Saccharomyces cerevisiae Coatomer subunit beta' (SEC27)

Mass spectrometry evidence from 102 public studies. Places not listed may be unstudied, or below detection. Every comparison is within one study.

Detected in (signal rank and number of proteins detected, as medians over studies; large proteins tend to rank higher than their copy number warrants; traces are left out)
cultured cells: #410 of 2900 (90 studies, middle half 330 to 600)
colonies: #800 of 2500 (1 study)
meiotic cells: #880 of 2600 (1 study)

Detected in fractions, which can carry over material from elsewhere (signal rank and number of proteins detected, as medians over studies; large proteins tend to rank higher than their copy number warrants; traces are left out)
cultured cells, ribosomes: #150 of 1900 (1 study)
cultured cells, insoluble fraction: #300 of 3000 (2 studies, 290 to 300)
cultured cells, nucleus: #380 of 3400 (1 study)
cultured cells, monosome fraction F1: #210 of 1000 (1 study)
cultured cells, soluble fraction: #360 of 2700 (3 studies, 330 to 440)
cultured cells, polysome fraction F2 (disomes): #240 of 920 (1 study)
cultured cells, cytosol: #420 of 2600 (1 study)
cultured cells, 24,000 g pellet: #510 of 3400 (1 study)
cultured cells, mitochondria: #520 of 3500 (2 studies, 190 to 840)
cultured cells, 78,000 g pellet: #480 of 2800 (1 study)
cultured cells, chromatin: #640 of 4300 (2 studies, 460 to 810)
cultured cells, 12,000 g pellet: #700 of 3600 (1 study)
cultured cells, 1,000 g pellet: #820 of 3900 (1 study)
cultured cells, crude membranes: #900 of 3500 (1 study)
cultured cells, 6,000 g pellet: #1000 of 4000 (1 study)
cultured cells, 3,000 g pellet: #1000 of 3900 (1 study)

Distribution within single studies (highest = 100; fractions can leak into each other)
fractions of cultured cells: whole 100, ER membranes, Rtn1 immunoisolation 74, crude membranes 39, carbonate-washed membranes 29
fractions of cultured cells: cytosol 100, 24,000 g pellet 69, 78,000 g pellet 60, 1,000 g pellet 59, down to 6,000 g pellet 43

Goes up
nitrogen limitation (C/N 30) vs carbon limitation [Saccharomyces cerevisiae chemostat cultures at dilution rate 0.2 per hour]: 1.5x (n=2)
nitrogen limitation (C/N 50) vs carbon limitation [Saccharomyces cerevisiae chemostat cultures at dilution rate 0.2 per hour]: 1.6x (n=2)
12 °C vs 30 °C [Saccharomyces cerevisiae bioethanol strain Ethanol Red grown in anaerobic glucose-limited chemostats]: 2.7x (n=3)
37 °C for 60 min vs 25 °C, Hsf1-depleted Msn2/4-deleted cells [Saccharomyces cerevisiae cells]: 1.6x (n=3)
Hsf1 depletion with Msn2/Msn4 deletion vs wild type, at 37 °C for 60 min [Saccharomyces cerevisiae cells]: 1.8x (n=3)

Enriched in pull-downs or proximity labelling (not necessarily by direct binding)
Taf2-Flag pull-down vs untagged strain [anti-FLAG pull-downs from Saccharomyces cerevisiae cells]: 4.9x (n=3)
wild-type uS5-FTP pull-down vs FTP alone [FTP affinity purifications from Saccharomyces cerevisiae cells]: 59x (n=4)
Tom6 wild-type trap-peptide pull-down vs cysteine-blocked control beads [pull-downs with peptide-coupled SulfoLink beads from cytosolic fractions of Saccharomyces cerevisiae grown on glycerol medium]: 2.3x (n=3)
Phb2-FLAG pull-down vs untagged wild-type control, LDS elution [anti-FLAG pull-downs from lysed mitochondria of Saccharomyces cerevisiae]: 3.5x (n=3)

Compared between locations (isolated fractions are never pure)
pellet vs supernatant fraction, unstressed [high-speed sedimentation fractions of cross-linked lysate of Saccharomyces cerevisiae cells expressing Myc-tagged Tpk3]: 1.6x lower (n=3)
Elo3-isolated ER membranes vs whole cell lysate [Saccharomyces cerevisiae cells expressing Elo3 bait grown in SCD complete medium]: 1.5x lower (n=3)
Rtn1-isolated ER membranes vs whole cell lysate [Saccharomyces cerevisiae cells expressing Rtn1 bait grown in SCD complete medium]: 1.6x lower (n=3)

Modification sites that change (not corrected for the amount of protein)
S365 phosphorylation (P41811): nitrogen starvation vs exponential growth, wild type [Saccharomyces cerevisiae wild-type cells grown in synthetic dextrose complete medium]: 1.7x lower (n=6)
S846 phosphorylation (P41811): rapamycin for 1 h vs untreated, in npr1 deletion cells [Saccharomyces cerevisiae cells grown in synthetic dextrose complete medium]: 2x higher (n=3)